# Cystein proteinase inhibitor protein salarin (salarin), Salmo salar

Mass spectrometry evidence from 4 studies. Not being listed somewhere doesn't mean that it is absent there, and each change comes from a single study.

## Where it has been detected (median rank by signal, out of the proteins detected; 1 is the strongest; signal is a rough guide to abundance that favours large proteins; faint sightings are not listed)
coelomic fluid  no. 25 of 680 (1 study)
blood serum  no. 35 of 440 (1 study)
blood plasma  no. 59 of 370 (1 study)
pituitary gland  no. 730 of 9400 (1 study)
telencephalon  no. 1100 of 9700 (1 study)
medulla oblongata  no. 1300 of 9100 (1 study)
cerebellum  no. 1600 of 9300 (1 study)
optic tectum  no. 1600 of 9400 (1 study)